G3NGR6 Apolipoprotein Eb, Gasterosteus aculeatus

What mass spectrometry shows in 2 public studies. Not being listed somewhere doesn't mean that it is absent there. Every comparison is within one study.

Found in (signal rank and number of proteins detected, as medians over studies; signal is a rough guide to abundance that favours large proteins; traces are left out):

body cavity fluid	rank 14 of 150 (1 study)
body cavity fluid (Gasterosteus aculeatus with Schistocephalus solidus)	rank 17 of 180 (1 study)
gill	rank 110 of 1200 (1 study)